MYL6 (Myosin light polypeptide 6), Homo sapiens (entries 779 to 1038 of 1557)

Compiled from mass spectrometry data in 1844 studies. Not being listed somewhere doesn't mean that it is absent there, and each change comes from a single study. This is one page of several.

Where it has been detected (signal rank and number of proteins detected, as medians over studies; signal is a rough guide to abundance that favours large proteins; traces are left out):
- UPMM3 cells  #600 of 3200 (1 study)
- SW480 and SW620 cells  #640 of 3700 (1 study)
- ABC-1 cells  #610 of 3300 (1 study)
- sweat  #320 of 920 (2 studies, 310 to 330)
- COR-L24 cells  #980 of 8500 (1 study)
- internal thoracic artery endothelial cells  #590 of 3000 (1 study)
- Ishikawa cells  #790 of 5400 (2 studies, 65 to 1500)
- HepAD38 cells  #720 of 4400 (1 study)
- SW1710 cells  #540 of 2500 (1 study)
- left atrial appendage  #510 of 2200 (1 study)
- HEK293T cells (Homo sapiens with Human immunodeficiency virus 1)  #310 of 800 (1 study)
- urothelial tumoroids  #670 of 3800 (1 study)
- chorionic villus  #280 of 680 (1 study)
- MAST109 cells  #1000 of 8700 (1 study)
- OV231 cells  #930 of 7200 (1 study)
- H460 cells  #760 of 4800 (2 studies, 200 to 1300)
- vagina (microbial community with Homo sapiens)  #250 of 520 (1 study)
- urothelial tumor cells  #680 of 3700 (1 study)
- Huh7 cells (Homo sapiens with SARS coronavirus)  #900 of 6500 (1 study)
- gingival epithelial cells  #380 of 1100 (1 study)
- subplate  #320 of 830 (1 study)
- low-grade serous ovarian cancer cells  #660 of 3400 (1 study)
- 92-1 cells  #610 of 2900 (1 study)
- lens  #360 of 980 (1 study)
- brain parenchyma  #270 of 570 (1 study)
- iPS cells  #660 of 3400 (5 studies, 270 to 960)
- TT cells  #1000 of 8100 (1 study)
- skeletal muscle organoids  #350 of 920 (1 study)
- bone marrow reticulocytes  #480 of 1700 (1 study)
- semen  #310 of 720 (1 study)
- embryoid bodies  #990 of 7200 (1 study)
- medial ganglionic eminence  #320 of 760 (1 study)
- RKO cells  #880 of 5600 (8 studies, middle half 660 to 1500)
- skeletal muscle  #550 of 2100 (16 studies, middle half 430 to 850)
- Huh1 cells  #910 of 5900 (2 studies, 610 to 1200)
- olfactory bulb  #660 of 3000 (2 studies, 540 to 780)
- wound fluid  #330 of 750 (1 study)
- spinal cord  #340 of 820 (1 study)
- chorionic villi  #410 of 1100 (2 studies, 370 to 450)
- HFF cells infected with parasites (Toxoplasma gondii with Homo sapiens)  #770 of 4000 (1 study)
- placenta barrier model  #1000 of 7000 (1 study)
- blood serum  #290 of 550 (4 studies, 150 to 670)
- stem cell-derived cardiomyocyte aggregates  #780 of 4000 (1 study)
- K562 cells  #950 of 5900 (24 studies, middle half 610 to 1400)
- type 1 skeletal muscle fibers  #540 of 1900 (1 study)
- sperm  #720 of 3300 (8 studies, middle half 440 to 870)
- synovial fluid  #280 of 490 (1 study)
- hESC-derived organoids  #1100 of 7200 (1 study)
- follicular fluid  #390 of 980 (1 study)
- podocytes  #650 of 2700 (2 studies, 99 to 1200)
- NBL-S cells  #790 of 3900 (1 study)
- brain organoids (Homo sapiens with Oropouche virus)  #920 of 5200 (1 study)
- OMM2.3 cells  #730 of 3300 (1 study)
- KCNR cells  #1200 of 8700 (1 study)
- cerebellum  #790 of 3700 (5 studies, 380 to 1300)
- hepatocyte-like cells  #740 of 3300 (1 study)
- oocytes  #570 of 1900 (1 study)
- UPMD2 cells  #740 of 3200 (1 study)
- TEX cells  #1100 of 6800 (1 study)
- HD-MB03 cells  #870 of 4300 (2 studies, 640 to 1100)
- cultured breast cell line  #1100 of 6900 (1 study)
- striatum  #390 of 840 (1 study)
- KYSE-270 cells  #1200 of 8300 (1 study)
- C-28/I2 cells  #840 of 3800 (1 study)
- BT12 cells  #670 of 2400 (1 study)
- cerebellar white matter  #420 of 890 (1 study)
- right ventricle myocardium  #720 of 2600 (1 study)
- type 2 skeletal muscle fibers  #620 of 1900 (1 study)
- blood plasma  #340 of 560 (11 studies, middle half 290 to 370)
- cartilage  #360 of 620 (1 study)
- retinal pigment epithelium  #1200 of 7100 (1 study)
- fibroblasts (Homo sapiens with Human betaherpesvirus 5)  #1200 of 6900 (1 study)
- OCI-Ly1 cells  #1300 of 7900 (1 study)
- iPSC-derived neurons  #1200 of 6800 (6 studies, 84 to 2500)
- Ewing sarcoma xenograft tumors (Homo sapiens with Mus musculus)  #1100 of 5600 (1 study)
- SK-N-BE(2) cells (Homo sapiens with Human alphaherpesvirus 3)  #1100 of 5600 (1 study)
- skeletal muscle fibers  #650 of 2000 (6 studies, 360 to 970)
- RC-K8 cells  #1300 of 7800 (1 study)
- skin dermal-epidermal junction  #440 of 920 (1 study)
- C3A cells  #870 of 3400 (1 study)
- lymphoblastoid cells  #890 of 3600 (2 studies, 540 to 1200)
- cortical organoids  #1000 of 4800 (5 studies, 220 to 2200)
- myospheres  #740 of 2500 (1 study)
- frontal cortex  #890 of 3500 (6 studies, 370 to 1900)
- NP/inner annulus fibrosus  #480 of 990 (1 study)
- dorsolateral prefrontal cortex  #810 of 2800 (1 study)
- cerebellar cortex  #510 of 1100 (2 studies, 330 to 690)
- liver microtissues  #550 of 1300 (1 study)
- mammary epithelial and breast cancer cell lines  #1000 of 4300 (1 study)
- hCMEC/D3 cells  #1100 of 5500 (2 studies, 140 to 2200)
- cerebral thrombus  #360 of 530 (1 study)
- neural retina  #440 of 810 (1 study)
- PC-3 and PC-3M cells  #800 of 2600 (1 study)
- inner annulus fibrosus  #490 of 970 (1 study)
- Huh7 cells (Homo sapiens with MERS coronavirus)  #1300 of 6900 (1 study)
- T-REx-293 cells  #1300 of 7100 (2 studies, 710 to 2000)
- VM-Cub-1 cells  #790 of 2400 (1 study)
- LNCaP-abl cells  #700 of 1900 (1 study)
- left ventricle myocardium  #860 of 2700 (3 studies, 160 to 990)
- HBLAK cells  #820 of 2400 (1 study)
- mesangial cells  #1400 of 6800 (1 study)
- brainstem  #1100 of 4000 (1 study)
- HEL92.1.7 cells  #1300 of 5800 (1 study)
- iPSC-derived neural cells  #1600 of 8300 (1 study)
- hepatic progenitor cells  #1000 of 3400 (1 study)
- reticulocytes  #630 of 1200 (1 study)
- urine  #850 of 2100 (6 studies, 420 to 1500)
- cervical squamous cell carcinoma cells  #1500 of 6300 (1 study)
- CHME3 cells  #1200 of 3800 (1 study)
- BPH1 cells  #750 of 1600 (1 study)
- bladder cancer cell lines  #1400 of 4900 (1 study)
- MCF7 and T47D cells  #1700 of 7400 (1 study)
- nucleus pulposus  #570 of 830 (1 study)
- surgical drain fluid  #820 of 1700 (1 study)
- dentate gyrus  #1400 of 4900 (1 study)
- Hep3B2.1-7 cells  #1700 of 6600 (1 study)
- urinary bladder  #820 of 1600 (1 study)
- KM12C cells  #1800 of 6800 (1 study)
- LM2 cells  #1900 of 7400 (1 study)
- iPSC-derived cortical neurons  #1600 of 5500 (2 studies, 290 to 2900)
- drain fluid  #840 of 1500 (1 study)
- osteoblasts  #1900 of 7100 (1 study)
- ovarian clear cell carcinoma cells  #1800 of 6100 (1 study)
- MCF7-TR cells  #810 of 1300 (1 study)
- prefrontal cortex  #920 of 1600 (3 studies, 640 to 2100)
- bile  #1000 of 2000 (2 studies, 940 to 1100)
- aqueous humor  #940 of 1500 (2 studies, 740 to 1100)
- A673 cells  #1900 of 5900 (2 studies, 1200 to 2500)
- KM12SM cells  #2000 of 6700 (1 study)
- kidney tubules  #1800 of 5000 (1 study)
- iPSC-derived neuronal cells  #2200 of 7600 (1 study)
- Patu-T cells  #1400 of 2800 (1 study)
- midbrain organoids  #1800 of 4400 (2 studies, 1300 to 2300)
- perirhinal cortex  #1900 of 4900 (1 study)
- entorhinal cortex  #1900 of 4800 (1 study)
- CA1 region of hippocampus  #2600 of 5300 (1 study)
- prostate cancer organoids  #3100 of 7100 (1 study)
- K029A cells  #3100 of 6600 (1 study)
- HLE-B3 cells  #2700 of 4600 (1 study)
- giant cell tumor of bone cells  #3300 of 7000 (1 study)
- osteosarcoma cells  #3500 of 7100 (1 study)
- SCC13 cells  #2900 of 4400 (1 study)
- trophectoderm-like cells  #4200 of 8600 (1 study)
- D283 Med cells  #4800 of 9600 (1 study)
- SaOS-2 cells  #4400 of 7000 (1 study)

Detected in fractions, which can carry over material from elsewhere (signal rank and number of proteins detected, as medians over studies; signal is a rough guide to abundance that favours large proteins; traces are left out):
- IMR-90 cells, insoluble fraction  #12 of 7300 (1 study)
- liver, RIPA-insoluble fraction  #7 of 1600 (1 study)
- iPSC-derived cardiac fibroblast matrix, decellularized extracellular matrix  #18 of 5700 (1 study)
- trophectoderm stem cells, nanovesicles  #14 of 2100 (1 study)
- foreskin fibroblasts, nucleus  #28 of 4500 (1 study)
- BEAS-2B cells, nucleus  #26 of 3600 (1 study)
- ARPE-19 cells, early endosomes  #26 of 2600 (1 study)
- 16HBE14o- cells, microvesicles  #34 of 3800 (1 study)
- aorta, anion exchange early peak  #19 of 1200 (1 study)
- U2OS cells, mitochondrial membranes  #34 of 3600 (1 study)
- iPSC-derived astrocytes, extracellular vesicles (Homo sapiens with JC polyomavirus)  #35 of 3600 (1 study)
- glomerulus, extracellular matrix-enriched fraction  #19 of 1100 (1 study)
- RPE-1 cells, cell-derived extracellular matrix  #22 of 1200 (1 study)
- A549 cells, early endosomes (Homo sapiens with Influenza A virus)  #55 of 7400 (1 study)
- MDA-MB-231 cells, nucleus  #45 of 4600 (1 study)
- BLaER1 cells, chromatin  #49 of 4800 (1 study)
- kidney tubulointerstitium, extracellular matrix-enriched fraction  #29 of 1500 (1 study)
- cerebral cortex, microvessels  #61 of 6100 (1 study)
- BEAS-2B cells, cytoplasm  #56 of 3800 (1 study)
- naive pluripotent stem cells, chromatin  #71 of 5600 (1 study)
- 16HBE14o- cells, microvesicles (Homo sapiens with Mycobacteroides abscessus)  #66 of 4500 (1 study)
- umbilical cord mesenchymal stem cells, extracellular vesicles  #11 of 120 (1 study)
- MCF7 cells, cytosol  #29 of 810 (1 study)
- RL95-2 cells, extracellular vesicles  #39 of 1400 (1 study)
- fibroblasts, mitochondria-enriched membranes  #59 of 3100 (1 study)
- endothelial cell-pericyte junctions, cell-cell junctions  #27 of 630 (1 study)
- MDA-MB-231 cells, membranes  #76 of 4300 (1 study)
- lung, insoluble fraction  #43 of 1400 (1 study)
- MDA-MB-231 cells, cytosol  #77 of 4200 (1 study)
- lung fibroblasts, extracellular matrix  #40 of 850 (1 study)
- iPSC-derived astrocytes, extracellular vesicles  #83 of 3600 (1 study)
- platelets, secretome  #61 of 1900 (1 study)
- HT-29 cells, extracellular vesicles  #71 of 2300 (1 study)
- monocyte-derived macrophages, culture medium  #45 of 930 (1 study)
- neutrophils, cytosol  #47 of 980 (2 studies, 39 to 55)
- glioblastoma cells, culture medium  #76 of 2400 (1 study)
- MCF-12F cells, mitochondria  #73 of 2100 (1 study)
- IMR-90 cells, soluble fraction  #140 of 7100 (1 study)
- virions (Human betaherpesvirus 5 with Homo sapiens)  #79 of 2300 (2 studies, 33 to 120)
- endothelial cells, insoluble aggregate fraction  #16 of 90 (1 study)
- PANC-1 cells, extracellular vesicles  #87 of 2500 (1 study)
- umbilical vein endothelial cells, culture medium  #18 of 98 (2 studies, 14 to 21)
- cancer-associated myofibroblasts, culture medium  #57 of 1000 (1 study)
- MDA-MB-231 cells, mitochondria  #82 of 2100 (1 study)
- glioblastoma cells, mitochondria-associated membranes  #160 of 7500 (1 study)
- dermal fibroblasts, extracellular matrix  #70 of 1400 (1 study)
- appendix, lysosome-enriched fraction  #87 of 2100 (1 study)
- A549 cells, nucleus  #74 of 1500 (1 study)
- foreskin fibroblasts, cytoplasm  #150 of 5900 (1 study)
- HIPEC cells, extracellular vesicles  #92 of 2200 (1 study)
- engineered vascular tissue, ECM-enriched extract (guanidine)  #170 of 7800 (1 study)
- iPSC-derived astrocytes, culture medium  #110 of 3100 (1 study)
- BxPC-3 cells, culture medium  #100 of 2600 (1 study)
- activated naive B cells, cytoplasm  #47 of 560 (1 study)
- THP-1 cells, culture medium  #90 of 2000 (1 study)
- AC16 cells, extracellular vesicles  #92 of 2000 (1 study)
- MCF-7 cells, extracellular vesicles  #94 of 2100 (3 studies, 79 to 110)
- A549 cells, late endosomes (Homo sapiens with Influenza A virus)  #180 of 7200 (1 study)
- vascular smooth muscle cells, extracellular vesicles  #100 of 2300 (2 studies, 37 to 160)
- aorta, whole extract  #75 of 1200 (1 study)
- aorta, anion exchange late peak  #74 of 1200 (1 study)
- brain, extracellular matrix  #76 of 1200 (1 study)
- circulating angiogenic cells, culture medium  #73 of 1100 (1 study)
- HIPEC cells, extracellular vesicles (Homo sapiens with Human betaherpesvirus 5)  #100 of 2300 (1 study)
- breast, extracellular matrix  #51 of 540 (1 study)
- monocyte-derived macrophages, cell surface  #70 of 890 (1 study)
- OE21 cells, culture medium  #82 of 1200 (1 study)
- seminal plasma, extracellular vesicles  #110 of 2200 (1 study)
- trophectoderm stem cells, extracellular vesicles  #120 of 2300 (1 study)
- kidney tubulointerstitium, cellular fraction  #110 of 2000 (1 study)
- RPE1 cells, DNA-protein cross-links  #110 of 2200 (1 study)
- blood plasma, extracellular vesicles  #73 of 880 (11 studies, middle half 66 to 190)
- T24 cells, extracellular matrix  #74 of 880 (1 study)
- T-47D cells, extracellular vesicles  #66 of 690 (1 study)
- platelets, extracellular vesicles  #62 of 570 (2 studies, 25 to 98)
- endometrial tumor, extracellular vesicles  #78 of 900 (1 study)
- BJ fibroblasts, protein aggregates  #100 of 1500 (1 study)
- mammary epithelial cells, ribosomes  #78 of 880 (1 study)
- coronary artery endothelial cells, nucleus  #90 of 1200 (1 study)
- fibroblasts, cytosol  #210 of 6100 (1 study)
- HEK293 cells, mitochondria  #150 of 3100 (6 studies, 43 to 620)
- THP-1 macrophages, culture medium  #93 of 1200 (3 studies, 50 to 150)
- MCF7 cells, membrane and organelle fraction  #120 of 1800 (1 study)
- HUVEC, extracellular matrix deposit  #110 of 1700 (1 study)
- lung, soluble fraction  #130 of 2300 (1 study)
- HUVEC, culture medium  #150 of 3100 (1 study)
- breast cancer cell lines, culture medium  #100 of 1500 (1 study)
- bone marrow, extracellular vesicles  #85 of 950 (1 study)
- apoptotic bodies, extracellular vesicles  #130 of 2200 (1 study)
- carotid atherosclerotic plaque, extracellular vesicles  #87 of 980 (2 studies, 86 to 88)
- dental pulp stem cells, culture medium  #130 of 2300 (1 study)
- H1299 cells, extracellular vesicles  #72 of 640 (1 study)
- J82 cells, extracellular matrix  #59 of 430 (1 study)
- fibroblasts, cytosol (Homo sapiens with Murine respirovirus)  #220 of 5900 (1 study)
- MHCCLM3 cells, extracellular vesicles  #110 of 1500 (1 study)
- brain microvascular endothelial cells, extracellular vesicles  #120 of 1500 (3 studies, 67 to 190)
- mesenchymal stromal cells, extracellular vesicles  #140 of 2200 (1 study)
- ARPE-19 cells, extracellular vesicles  #120 of 1700 (1 study)
- pancreatic ductal adenocarcinoma cells, secretome  #160 of 3100 (1 study)
- A549 cells, cytosol (Homo sapiens with Influenza A virus)  #46 of 240 (1 study)
- atherosclerotic plaque, culture medium  #64 of 470 (1 study)
- dermal fibroblasts, culture medium  #120 of 1500 (2 studies, 110 to 120)
- fallopian tube, extracellular matrix-enriched fraction  #34 of 120 (1 study)
- saliva, extracellular vesicles  #92 of 900 (2 studies, 86 to 99)
- KE-37 cells, centrosomes  #170 of 3000 (1 study)
- stem cells from human exfoliated deciduous teeth, culture medium  #140 of 2100 (1 study)
- LoVo cells, extracellular vesicles  #140 of 2000 (1 study)
- U937 cells, culture medium  #140 of 2100 (1 study)
- brain microvascular endothelial cells, extracellular vesicles (Homo sapiens with Escherichia coli)  #110 of 1200 (1 study)
- MCF10A cells, extracellular vesicles  #100 of 1000 (3 studies, 95 to 270)
- brain microvascular endothelial cells, culture medium  #130 of 1700 (1 study)
- HCA2 fibroblasts, cytosol  #56 of 300 (1 study)
- lung scaffold, decellularized extracellular matrix  #71 of 480 (1 study)
- MCF7 cells, nucleus  #100 of 980 (1 study)
- HEK293F cells, cytosol  #180 of 2900 (1 study)